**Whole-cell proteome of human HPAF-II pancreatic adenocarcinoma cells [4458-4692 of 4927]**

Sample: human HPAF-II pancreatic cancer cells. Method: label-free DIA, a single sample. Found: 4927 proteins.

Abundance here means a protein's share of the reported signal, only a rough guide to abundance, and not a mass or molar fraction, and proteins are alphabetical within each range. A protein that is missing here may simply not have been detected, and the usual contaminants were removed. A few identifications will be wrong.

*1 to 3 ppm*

| gene | accession | protein |
| --- | --- | --- |
| ABCC4 | O15439 | ATP-binding cassette sub-family C member 4 |
| ABHD6 | Q9BV23 | Monoacylglycerol lipase ABHD6 |
| ADO | Q96SZ5 | 2-aminoethanethiol dioxygenase |
| AGRN | O00468 | Agrin |
| AHCYL2 | Q96HN2 | Adenosylhomocysteinase 3 |
| AKAP9 | Q99996 | A-kinase anchor protein 9 |
| AKR1B10 | O60218 | Aldo-keto reductase family 1 member B10 |
| ALDH5A1 | P51649 | Succinate-semialdehyde dehydrogenase, mitochondrial |
| ANAPC1 | Q9H1A4 | Anaphase-promoting complex subunit 1 |
| ANK1 | P16157 | Ankyrin-1 |
| ANO10 | Q9NW15 | Anoctamin-10 |
| APOBEC3F | Q8IUX4 | DNA dC->dU-editing enzyme APOBEC-3F |
| ARHGEF10 | O15013 | Rho guanine nucleotide exchange factor 10 |
| ARHGEF12 | Q9NZN5 | Rho guanine nucleotide exchange factor 12 |
| ARHGEF18 | Q6ZSZ5 | Rho guanine nucleotide exchange factor 18 |
| ARHGEF28 | Q8N1W1 | Rho guanine nucleotide exchange factor 28 |
| ASAP2 | O43150 | Arf-GAP with SH3 domain, ANK repeat and PH domain-containing protein 2 |
| ATP11B | Q9Y2G3 | Phospholipid-transporting ATPase IF |
| ATP6V0A2 | Q9Y487 | V-type proton ATPase 116 kDa subunit a 2 |
| ATP6V1D | Q9Y5K8 | V-type proton ATPase subunit D |
| AURKA | O14965 | Aurora kinase A |
| B3GALT6 | Q96L58 | Beta-1,3-galactosyltransferase 6 |
| B3GNT3 | Q9Y2A9 | N-acetyllactosaminide beta-1,3-N-acetylglucosaminyltransferase 3 |
| BABAM2 | Q9NXR7 | BRISC and BRCA1-A complex member 2 |
| BACH1 | O14867 | Transcription regulator protein BACH1 |
| BDH2 | Q9BUT1 | Dehydrogenase/reductase SDR family member 6 |
| BECN1 | Q14457 | Beclin-1 |
| BLOC1S1 | P78537 | Biogenesis of lysosome-related organelles complex 1 subunit 1 |
| BLOC1S2 | Q6QNY1 | Biogenesis of lysosome-related organelles complex 1 subunit 2 |
| C12orf57 | Q99622 | Protein C10 |
| C1GALT1 | Q9NS00 | Glycoprotein-N-acetylgalactosamine 3-beta-galactosyltransferase 1 |
| C3orf38 | Q5JPI3 | Uncharacterized protein C3orf38 |
| C6orf132 | Q5T0Z8 | Uncharacterized protein C6orf132 |
| CARD19 | Q96LW7 | Caspase recruitment domain-containing protein 19 |
| CBR3 | O75828 | Carbonyl reductase [NADPH] 3 |
| CCDC97 | Q96F63 | Coiled-coil domain-containing protein 97 |
| CCNY | Q8ND76 | Cyclin-Y |
| CD40 | P25942 | Tumor necrosis factor receptor superfamily member 5 |
| CDC42EP1 | Q00587 | Cdc42 effector protein 1 |
| CEP43 | O95684 | Centrosomal protein 43 |
| CEP55 | Q53EZ4 | Centrosomal protein of 55 kDa |
| CHMP6 | Q96FZ7 | Charged multivesicular body protein 6 |
| CKAP2 | Q8WWK9 | Cytoskeleton-associated protein 2 |
| CLCN7 | P51798 | H(+)/Cl(-) exchange transporter 7 |
| CLYBL | Q8N0X4 | Citramalyl-CoA lyase, mitochondrial |
| CNN1 | P51911 | Calponin-1 |
| CNRIP1 | Q96F85 | CB1 cannabinoid receptor-interacting protein 1 |
| COL18A1 | P39060 | Collagen alpha-1(XVIII) chain |
| COL5A2 | P05997 | Collagen alpha-2(V) chain |
| CORO7 | P57737 | Coronin-7 |
| CPVL | Q9H3G5 | Probable serine carboxypeptidase CPVL |
| CRLF3 | Q8IUI8 | Cytokine receptor-like factor 3 |
| CRTAP | O75718 | Cartilage-associated protein |
| CYP4F3 | Q08477 | Cytochrome P450 4F3 |
| DDX49 | Q9Y6V7 | Probable ATP-dependent RNA helicase DDX49 |
| DEF6 | Q9H4E7 | Differentially expressed in FDCP 6 homolog |
| DHX37 | Q8IY37 | Probable ATP-dependent RNA helicase DHX37 |
| DNAJB14 | Q8TBM8 | DnaJ homolog subfamily B member 14 |
| EEF2K | O00418 | Eukaryotic elongation factor 2 kinase |
| EGLN1 | Q9GZT9 | Egl nine homolog 1 |
| EHMT1 | Q9H9B1 | Histone-lysine N-methyltransferase EHMT1 |
| EIF2AK4 | Q9P2K8 | eIF-2-alpha kinase GCN2 |
| EML1 | O00423 | Echinoderm microtubule-associated protein-like 1 |
| EPB41L3 | Q9Y2J2 | Band 4.1-like protein 3 |
| ESRP2 | Q9H6T0 | Epithelial splicing regulatory protein 2 |
| ETFDH | Q16134 | Electron transfer flavoprotein-ubiquinone oxidoreductase, mitochondrial |
| FAIM | Q9NVQ4 | Fas apoptotic inhibitory molecule 1 |
| FAP | Q12884 | Prolyl endopeptidase FAP |
| FARS2 | O95363 | Phenylalanine--tRNA ligase, mitochondrial |
| FBXL18 | Q96ME1 | F-box/LRR-repeat protein 18 |
| FBXO7 | Q9Y3I1 | F-box only protein 7 |
| FIBP | O43427 | Acidic fibroblast growth factor intracellular-binding protein |
| FMC1 | Q96HJ9 | Protein FMC1 homolog |
| FMNL2 | Q96PY5 | Formin-like protein 2 |
| FNBP1 | Q96RU3 | Formin-binding protein 1 |
| FNTB | P49356 | Protein farnesyltransferase subunit beta |
| FOXK2 | Q01167 | Forkhead box protein K2 |
| FRMD8 | Q9BZ67 | FERM domain-containing protein 8 |
| FTSJ1 | Q9UET6 | tRNA (cytidine(32)/guanosine(34)-2'-O)-methyltransferase |
| GBP7 | Q8N8V2 | Guanylate-binding protein 7 |
| GEMIN8 | Q9NWZ8 | Gem-associated protein 8 |
| GID8 | Q9NWU2 | Glucose-induced degradation protein 8 homolog |
| GLE1 | Q53GS7 | mRNA export factor GLE1 |
| GLRX5 | Q86SX6 | Glutaredoxin-related protein 5, mitochondrial |
| GNAQ | P50148 | Guanine nucleotide-binding protein G(q) subunit alpha |
| GPN1 | Q9HCN4 | GPN-loop GTPase 1 |
| GRHL2 | Q6ISB3 | Grainyhead-like protein 2 homolog |
| GTPBP6 | O43824 | Putative GTP-binding protein 6 |
| HAUS6 | Q7Z4H7 | HAUS augmin-like complex subunit 6 |
| HCK | P08631 | Tyrosine-protein kinase HCK |
| HLA-DRA | P01903 | HLA class II histocompatibility antigen, DR alpha chain |
| HLA-E | P13747 | HLA class I histocompatibility antigen, alpha chain E |
| HOMER3 | Q9NSC5 | Homer protein homolog 3 |
| HRAS | P01112 | GTPase HRas |
| HSF1 | Q00613 | Heat shock factor protein 1 |
| HSP90AB3P | Q58FF7 | Putative heat shock protein HSP 90-beta-3 |
| HUS1 | O60921 | Checkpoint protein HUS1 |
| ICA1 | Q05084 | Islet cell autoantigen 1 |
| IGFBP2 | P18065 | Insulin-like growth factor-binding protein 2 |
| INTS10 | Q9NVR2 | Integrator complex subunit 10 |
| INTS2 | Q9H0H0 | Integrator complex subunit 2 |
| IRF2BPL | Q9H1B7 | Probable E3 ubiquitin-protein ligase IRF2BPL |
| ISCA2 | Q86U28 | Iron-sulfur cluster assembly 2 homolog, mitochondrial |
| JAG1 | P78504 | Protein jagged-1 |
| KAT7 | O95251 | Histone acetyltransferase KAT7 |
| KIAA1671 | Q9BY89 | Uncharacterized protein KIAA1671 |
| KIFC1 | Q9BW19 | Kinesin-like protein KIFC1 |
| KNSTRN | Q9Y448 | Small kinetochore-associated protein |
| KTI12 | Q96EK9 | Protein KTI12 homolog |
| LAMA5 | O15230 | Laminin subunit alpha-5 |
| LRCH3 | Q96II8 | DISP complex protein LRCH3 |
| MAEA | Q7L5Y9 | E3 ubiquitin-protein transferase MAEA |
| MAP3K7 | O43318 | Mitogen-activated protein kinase kinase kinase 7 |
| MASP1 | P48740 | Mannan-binding lectin serine protease 1 |
| METTL13 | Q8N6R0 | eEF1A lysine and N-terminal methyltransferase |
| MGAT1 | P26572 | Alpha-1,3-mannosyl-glycoprotein 2-beta-N-acetylglucosaminyltransferase |
| MICALL1 | Q8N3F8 | MICAL-like protein 1 |
| MIEN1 | Q9BRT3 | Migration and invasion enhancer 1 |
| MIER1 | Q8N108 | Mesoderm induction early response protein 1 |
| MPC2 | O95563 | Mitochondrial pyruvate carrier 2 |
| MRFAP1 | Q9Y605 | MORF4 family-associated protein 1 |
| MRGBP | Q9NV56 | MRG/MORF4L-binding protein |
| MRPL32 | Q9BYC8 | Large ribosomal subunit protein bL32m |
| MTM1 | Q13496 | Myotubularin |
| MTMR9 | Q96QG7 | Myotubularin-related protein 9 |
| MTX3 | Q5HYI7 | Metaxin-3 |
| MYEF2 | Q9P2K5 | Myelin expression factor 2 |
| NEDD4 | P46934 | E3 ubiquitin-protein ligase NEDD4 |
| NF2 | P35240 | Merlin |
| NFKBIB | Q15653 | NF-kappa-B inhibitor beta |
| NMRAL1 | Q9HBL8 | NmrA-like family domain-containing protein 1 |
| NMT2 | O60551 | Glycylpeptide N-tetradecanoyltransferase 2 |
| NOL8 | Q76FK4 | Nucleolar protein 8 |
| NT5DC3 | Q86UY8 | 5'-nucleotidase domain-containing protein 3 |
| NUF2 | Q9BZD4 | Kinetochore protein Nuf2 |
| ORC4 | O43929 | Origin recognition complex subunit 4 |
| OXR1 | Q8N573 | Oxidation resistance protein 1 |
| PARG | Q86W56 | Poly(ADP-ribose) glycohydrolase |
| PCCA | P05165 | Propionyl-CoA carboxylase alpha chain, mitochondrial |
| PDCD2L | Q9BRP1 | Programmed cell death protein 2-like |
| PFKFB4 | Q16877 | 6-phosphofructo-2-kinase/fructose-2,6-bisphosphatase 4 |
| PHACTR4 | Q8IZ21 | Phosphatase and actin regulator 4 |
| PHKA1 | P46020 | Phosphorylase b kinase regulatory subunit alpha, skeletal muscle isoform |
| PHLDA3 | Q9Y5J5 | Pleckstrin homology-like domain family A member 3 |
| PHYKPL | Q8IUZ5 | 5-phosphohydroxy-L-lysine phospho-lyase |
| PI4KA | P42356 | Phosphatidylinositol 4-kinase alpha |
| PIGK | Q92643 | GPI-anchor transamidase |
| PIK3R2 | O00459 | Phosphatidylinositol 3-kinase regulatory subunit beta |
| PIP4K2B | P78356 | Phosphatidylinositol 5-phosphate 4-kinase type-2 beta |
| PIP5K1A | Q99755 | Phosphatidylinositol 4-phosphate 5-kinase type-1 alpha |
| PLAAT3 | P53816 | Phospholipase A and acyltransferase 3 |
| PLCG2 | P16885 | 1-phosphatidylinositol 4,5-bisphosphate phosphodiesterase gamma-2 |
| PLEKHA5 | Q9HAU0 | Pleckstrin homology domain-containing family A member 5 |
| PMFBP1 | Q8TBY8 | Polyamine-modulated factor 1-binding protein 1 |
| POLR3E | Q9NVU0 | DNA-directed RNA polymerase III subunit RPC5 |
| PPIL2 | Q13356 | RING-type E3 ubiquitin-protein ligase PPIL2 |
| PPP1R21 | Q6ZMI0 | Protein phosphatase 1 regulatory subunit 21 |
| PPP2R5C | Q13362 | Serine/threonine-protein phosphatase 2A 56 kDa regulatory subunit gamma isoform |
| PRCP | P42785 | Lysosomal Pro-X carboxypeptidase |
| PRKCZ | Q05513 | Protein kinase C zeta type |
| PRORP | O15091 | Mitochondrial ribonuclease P catalytic subunit |
| PRPF39 | Q86UA1 | Pre-mRNA-processing factor 39 |
| PTCD1 | O75127 | Pentatricopeptide repeat-containing protein 1, mitochondrial |
| PTS | Q03393 | 6-pyruvoyl tetrahydrobiopterin synthase |
| PYGM | P11217 | Glycogen phosphorylase, muscle form |
| QKI | Q96PU8 | KH domain-containing RNA-binding protein QKI |
| RAPH1 | Q70E73 | Ras-associated and pleckstrin homology domains-containing protein 1 |
| RARS2 | Q5T160 | Probable arginine--tRNA ligase, mitochondrial |
| RBPJ | Q06330 | Recombining binding protein suppressor of hairless |
| RIMOC1 | A6NDU8 | RAB7A-interacting MON1-CCZ1 complex subunit 1 |
| RIOK2 | Q9BVS4 | Serine/threonine-protein kinase RIO2 |
| RPS4Y1 | P22090 | Small ribosomal subunit protein eS4, Y isoform 1 |
| RPS6KB1 | P23443 | Ribosomal protein S6 kinase beta-1 |
| SAMD1 | Q6SPF0 | Sterile alpha motif domain-containing protein 1 |
| SAV1 | Q9H4B6 | Protein salvador homolog 1 |
| SDC1 | P18827 | Syndecan-1 |
| SETX | Q7Z333 | Probable helicase senataxin |
| SH3BP4 | Q9P0V3 | SH3 domain-binding protein 4 |
| SIRT3 | Q9NTG7 | NAD-dependent protein deacetylase sirtuin-3, mitochondrial |
| SLC12A9 | Q9BXP2 | Solute carrier family 12 member 9 |
| SLC20A1 | Q8WUM9 | Sodium-dependent phosphate transporter 1 |
| SLC39A10 | Q9ULF5 | Zinc transporter ZIP10 |
| SLC43A3 | Q8NBI5 | Equilibrative nucleobase transporter 1 |
| SLFN11 | Q7Z7L1 | Schlafen family member 11 |
| SMAD2 | Q15796 | Mothers against decapentaplegic homolog 2 |
| SMG8 | Q8ND04 | Nonsense-mediated mRNA decay factor SMG8 |
| SPAG5 | Q96R06 | Sperm-associated antigen 5 |
| SPARC | P09486 | SPARC |
| SPATA20 | Q8TB22 | Spermatogenesis-associated protein 20 |
| SPIN1 | Q9Y657 | Spindlin-1 |
| STAM2 | O75886 | Signal transducing adapter molecule 2 |
| SUMO4 | Q6EEV6 | Small ubiquitin-related modifier 4 |
| TACC1 | O75410 | Transforming acidic coiled-coil-containing protein 1 |
| TANK | Q92844 | TRAF family member-associated NF-kappa-B activator |
| TCEAL1 | Q15170 | Transcription elongation factor A protein-like 1 |
| TERF2IP | Q9NYB0 | Telomeric repeat-binding factor 2-interacting protein 1 |
| THADA | Q6YHU6 | tRNA (32-2'-O)-methyltransferase regulator THADA |
| THNSL1 | Q8IYQ7 | Threonine synthase-like 1 |
| THOC7 | Q6I9Y2 | THO complex subunit 7 |
| TIMM10B | Q9Y5J6 | Mitochondrial import inner membrane translocase subunit Tim10 B |
| TIPIN | Q9BVW5 | TIMELESS-interacting protein |
| TMED8 | Q6PL24 | Protein TMED8 |
| TMEM192 | Q8IY95 | Transmembrane protein 192 |
| TMEM63B | Q5T3F8 | Mechanosensitive cation channel TMEM63B |
| TNFRSF10A | O00220 | Tumor necrosis factor receptor superfamily member 10A |
| TNS1 | Q9HBL0 | Tensin-1 |
| TPPP3 | Q9BW30 | Tubulin polymerization-promoting protein family member 3 |
| TRAPPC8 | Q9Y2L5 | Trafficking protein particle complex subunit 8 |
| TREX1 | Q9NSU2 | Three-prime repair exonuclease 1 |
| TRIM26 | Q12899 | Tripartite motif-containing protein 26 |
| TRIM32 | Q13049 | E3 ubiquitin-protein ligase TRIM32 |
| TRRAP | Q9Y4A5 | Transformation/transcription domain-associated protein |
| TRUB2 | O95900 | Pseudouridylate synthase TRUB2, mitochondrial |
| TSPAN14 | Q8NG11 | Tetraspanin-14 |
| TSPAN4 | O14817 | Tetraspanin-4 |
| TSR2 | Q969E8 | Pre-rRNA-processing protein TSR2 homolog |
| TTC5 | Q8N0Z6 | Tetratricopeptide repeat protein 5 |
| TUT7 | Q5VYS8 | Terminal uridylyltransferase 7 |
| TYSND1 | Q2T9J0 | Peroxisomal leader peptide-processing protease |
| UAP1L1 | Q3KQV9 | UDP-N-acetylhexosamine pyrophosphorylase-like protein 1 |
| UBP1 | Q9NZI7 | Upstream-binding protein 1 |
| UBQLN2 | Q9UHD9 | Ubiquilin-2 |
| UBXN6 | Q9BZV1 | UBX domain-containing protein 6 |
| UGT8 | Q16880 | 2-hydroxyacylsphingosine 1-beta-galactosyltransferase |
| UIMC1 | Q96RL1 | BRCA1-A complex subunit RAP80 |
| VAMP5 | O95183 | Vesicle-associated membrane protein 5 |
| VEZF1 | Q14119 | Vascular endothelial zinc finger 1 |
| VPS37A | Q8NEZ2 | Vacuolar protein sorting-associated protein 37A |
| WWP1 | Q9H0M0 | NEDD4-like E3 ubiquitin-protein ligase WWP1 |
| YEATS4 | O95619 | YEATS domain-containing protein 4 |
| YIF1B | Q5BJH7 | Protein YIF1B |
| ZCCHC9 | Q8N567 | Zinc finger CCHC domain-containing protein 9 |
| ZFAND6 | Q6FIF0 | AN1-type zinc finger protein 6 |
| ZFYVE16 | Q7Z3T8 | Zinc finger FYVE domain-containing protein 16 |
| ZNF598 | Q86UK7 | E3 ubiquitin-protein ligase ZNF598 |